== Mus musculus Rhof Rho-related GTP-binding protein RhoF ==

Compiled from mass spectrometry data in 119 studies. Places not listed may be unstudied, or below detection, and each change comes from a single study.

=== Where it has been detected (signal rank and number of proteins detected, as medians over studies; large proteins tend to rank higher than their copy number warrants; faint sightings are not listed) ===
• gastric epithelial cells | #1400 of 4400 (1 study)
• cultured hippocampal neurons | #1400 of 4400 (1 study)
• Th2 cells | #1900 of 7200 (1 study)
• natural killer cells | #1500 of 4600 (2 studies, 1300 to 1800)
• B cells | #1800 of 6000 (3 studies, 1600 to 2400)
• activated B cells | #2000 of 7800 (2 studies, 2000 to 2100)
• hippocampal neurons | #2100 of 8000 (1 study)
• spleen B cells | #2000 of 5900 (2 studies, 1800 to 2100)
• primary neurons | #2600 of 9200 (1 study)
• immortalized bone marrow-derived macrophages | #1900 of 5100 (1 study)
• stomach | #2500 of 7400 (2 studies, 2200 to 2700)
• pancreatic cancer organoids | #2100 of 5100 (1 study)
• naive CD8+ T cells | #2200 of 4700 (2 studies, 2100 to 2300)
• liver-recruited macrophages | #2200 of 4600 (1 study)
• marginal zone B cells | #2300 of 4900 (1 study)
• splenic marginal zone B cells | #2400 of 4900 (1 study)
• activated CD4+ T cells | #2300 of 4600 (2 studies, 1900 to 2600)
• CD4+ T cells | #2800 of 7100 (6 studies, 1700 to 3500)
• cerebral cortex | #2900 of 6800 (4 studies, 2500 to 4300)
• CD8+ T cells | #2900 of 6800 (9 studies, middle half 2700 to 3900)
• lung | #3300 of 7900 (5 studies, 3000 to 6500)
• cortical neurons | #2700 of 5400 (6 studies, 1400 to 3500)
• cytotoxic T cells | #3000 of 6600 (5 studies, 2500 to 3400)
• lymph node T cells | #3200 of 7000 (1 study)
• hippocampus | #3100 of 6500 (11 studies, middle half 2800 to 3600)
• γδT17 cells | #3000 of 6100 (1 study)
• spleen | #3500 of 8200 (4 studies, 3000 to 5400)
• naive CD4+ T cells | #2400 of 3800 (1 study)
• cortex | #3300 of 6700 (1 study)
• colon epithelium (Mus musculus with Citrobacter rodentium) | #3200 of 6300 (1 study)
• T-cell blasts | #2600 of 4100 (1 study)
• T cells | #3200 of 6100 (3 studies, 2700 to 3600)
• hypothalamus | #3300 of 6300 (3 studies, 3300 to 3600)
• striatum | #3600 of 6700 (2 studies, 2800 to 4400)
• colon epithelial cells | #3800 of 7300 (2 studies, 3500 to 4000)
• activated splenocytes | #3200 of 5000 (1 study)
• small intestine | #3900 of 6900 (1 study)
• prefrontal cortex | #3500 of 5600 (4 studies, 3200 to 3600)
• colon | #4600 of 9400 (2 studies, 3900 to 5300)
• brain | #4000 of 6800 (18 studies, middle half 3400 to 4500)
• bone marrow-derived macrophages | #4800 of 7800 (1 study)
• mast cells | #4500 of 6600 (1 study)
• intestinal epithelial cells | #4800 of 7300 (1 study)
• IMG microglial cells | #5000 of 7700 (2 studies, 4700 to 5300)
• spinal cord | #4700 of 6900 (1 study)
• thalamus | #5400 of 8800 (1 study)
• kidney | #5800 of 9200 (2 studies, 4600 to 7000)

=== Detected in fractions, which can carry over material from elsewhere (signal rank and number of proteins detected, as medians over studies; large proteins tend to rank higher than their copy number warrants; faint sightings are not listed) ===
• T-cell blasts, T-cell immunological synaptosomes | #320 of 3300 (1 study)
• cytotoxic T cells, extracellular vesicles | #370 of 1500 (1 study)
• T-cell blasts, exosomes | #650 of 3100 (1 study)
• cortical neuron neurites, neurites | #1100 of 4500 (1 study)
• cortical neuron soma, soma | #1700 of 5800 (1 study)

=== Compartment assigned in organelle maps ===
• plasma membrane | E14TG2a cells

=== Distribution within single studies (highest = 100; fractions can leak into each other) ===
• cerebral cortex 100, hippocampus 78, cerebellum 37
• brain 100, kidney 45, liver 27
• stomach 100, brain 35, lung 12

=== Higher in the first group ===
• Myc knockout vs control — splenic follicular B cells from mice, sorted and activated in culture with anti-IgM and IL-4 for 24 h — 1.7x (n=3)
• rapamycin vs no rapamycin, both with anti-IgM + anti-CD40 + IL-4 — primary B cells from mouse lymph nodes, activated in culture — 1.6x (n=3)
• FOXK1 overexpression vs empty vector, both activated with CD3/CD28 for 48 h — primary CD4+ T cells from mice transduced with a Foxk1 vector vs primary CD4+ T cells from mice transduced with an empty vector — 1.5x (n=4)
• DSS colitis day 80 vs healthy — decellularized extracellular matrix of colon from mice — 2.3x (n=5)
• Hpb infection (day 14) vs naive, in mast cell ST2 cKO mice — duodenum of adult MCPT5Cre x ST2f/f mast cell ST2 conditional knockout mice — 3.6x (n=4)
• day 3 vs day 0 of reprogramming, wild-type — mouse embryonic fibroblasts and early iPSC colonies during reprogramming with Yamanaka factors — quantified only in WT day 3 (n=3)
• day 3 vs day 0 of reprogramming, CYLD-deficient — mouse embryonic fibroblasts and early iPSC colonies during reprogramming with Yamanaka factors — quantified only in KO day 3 (n=3)
• LPS (24 h) vs untreated, in wild type cells — immortalized adult-derived mouse microglial (IMG) cells — 1.9x (n=3)
• Pam3CSK4 priming then transfected Kdo2-lipid A vs untreated — immortalized bone-marrow-derived macrophages from mice — 3.7x (n=3)
• Pam3CSK4 priming then transfected lipid IVa vs untreated — immortalized bone-marrow-derived macrophages from mice — 3.6x (n=3)
• 4 weeks vs 1 week of age — kidney of C57BL/6J mice — quantified only in 4 weeks (n=10)
• liver-specific Lonp1 knockout vs wild type — liver of mice — quantified only in Lonp1 knockout (n=3)
• IgE and IL-33 vs untreated — cultured primary mouse mast cells — 2.1x (n=4)
• IL-4 and IL-33 vs untreated — cultured primary mouse mast cells — 2.2x (n=4)
• IgE, IL-4 and IL-33 vs untreated — cultured primary mouse mast cells — 2x (n=4)
• 4 weeks vs 1 week of age — spleen of C57BL/6J mice — 3.2x (n=10)

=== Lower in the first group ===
• LPS + IL-4 stimulation vs naive — primary B cells from mouse lymph nodes, activated in culture — 1.5x (n=3)
• activated vs naive — primary B cells from mouse lymph nodes — 2.9x (n=3)
• LPS and IL-4 (24 h) vs naive — CD19+ B cells sorted from lymph nodes of adult C57BL/6 mice — 1.9x (n=3)
• anti-CD40 (40 h) vs naive — B cells purified from lymph nodes of adult C57BL/6 mice — 2.5x (n=3)
• anti-CD40 + IL-4 (40 h) vs naive — B cells purified from lymph nodes of adult C57BL/6 mice — 6.7x (n=3)
• anti-IgM (40 h) vs naive — B cells purified from lymph nodes of adult C57BL/6 mice — 4.6x (n=3)
• anti-IgM + anti-CD40 (40 h) vs naive — B cells purified from lymph nodes of adult C57BL/6 mice — 4.7x (n=3); this study has 2 more such comparisons
• PD184352 (2 uM) vs no inhibitor, both GP33-stimulated for 24 h — CD8 T cells sorted from lymph nodes of P14 TCR-transgenic mice after in vitro peptide stimulation — 1.9x (n=3)
• CD3/CD28 stimulation for 48 h vs not stimulated, Foxk1 knockout — CD8+ T cells from wild-type mice — 2x (n=4)
• CYLD-deficient vs wild-type, day 3 of reprogramming — mouse embryonic fibroblasts and early iPSC colonies during reprogramming with Yamanaka factors — 1.6x (n=3)
• CYLD-deficient vs wild-type, day 4 of reprogramming — mouse embryonic fibroblasts and early iPSC colonies during reprogramming with Yamanaka factors — 2x (n=3)

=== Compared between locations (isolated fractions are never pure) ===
• brain capillary fraction vs whole brain lysate — Mus musculus — 3.6x lower (n=4)
• kidney vs brain — Mus musculus — 2.2x lower (n=2)
• liver vs brain — Mus musculus — 3.7x lower (n=2)
• lung vs liver, ZT7 — Mus musculus nuclear extract — quantified only in Lung ZT7 (n=3)
• lung vs liver, ZT10 — Mus musculus nuclear extract — quantified only in Lung ZT10 (n=3)
• pDC vs cDC2 — Mus musculus — 2.3x lower (n=4)
• TIS vs parental cell lysate — Mus musculus T-cell blasts — 54x higher (n=3)
• exosomes vs parental cell lysate — Mus musculus T-cell blasts — 24x higher (n=3)
• TIS vs parental cell lysate — Mus musculus T-cell blasts — 21x higher (n=3)
• exosomes vs parental cell lysate — Mus musculus T-cell blasts — 33x higher (n=3)